CWF19L2 – Uncharacterized protein, Gallus gallus [F1P0F0]

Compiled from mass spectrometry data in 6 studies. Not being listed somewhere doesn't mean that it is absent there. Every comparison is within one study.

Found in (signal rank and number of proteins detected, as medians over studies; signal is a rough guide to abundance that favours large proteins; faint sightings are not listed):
bursa of Fabricius (Gallus gallus with Reticuloendotheliosis virus) — no. 2000 of 5600 (1 study)
DT40 cells — no. 2100 of 6100 (1 study)
chondrogenic micromass culture — no. 2200 of 5900 (1 study)
midbrain — no. 3700 of 5800 (1 study)

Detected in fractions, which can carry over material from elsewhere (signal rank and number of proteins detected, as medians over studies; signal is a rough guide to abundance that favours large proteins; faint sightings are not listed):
DT40 cells, chromatin — no. 1400 of 5700 (1 study)

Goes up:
day 15 vs day 1 of chondrogenic culture, in chondrogenic micromass cultures from chicken embryonic limb bud chondroprogenitor cells: 1.6× (n=3)

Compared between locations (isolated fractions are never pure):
migrasomes (collagen) vs cell body, in Gallus gallus embryo cells: 2.3× lower (n=3)
migrasomes (trypsin) vs cell body, in Gallus gallus embryo cells: 2.2× lower (n=2)